**Cricetulus griseus I79_006363 (Heterogeneous nuclear ribonucleoprotein U)**

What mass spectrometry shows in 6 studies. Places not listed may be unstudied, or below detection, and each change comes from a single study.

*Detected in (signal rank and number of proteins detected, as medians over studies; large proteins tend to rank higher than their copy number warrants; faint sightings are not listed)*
- CHO-K1 cells	no. 120 of 3700 (4 studies, 85 to 190)
- CHO-K1GS cells	no. 140 of 4700 (1 study)
- V79 cells	no. 610 of 2200 (1 study)

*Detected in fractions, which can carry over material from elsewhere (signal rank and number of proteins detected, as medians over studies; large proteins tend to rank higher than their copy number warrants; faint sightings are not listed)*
- CHO cells, subcellular fractions pooled	no. 84 of 4600 (1 study)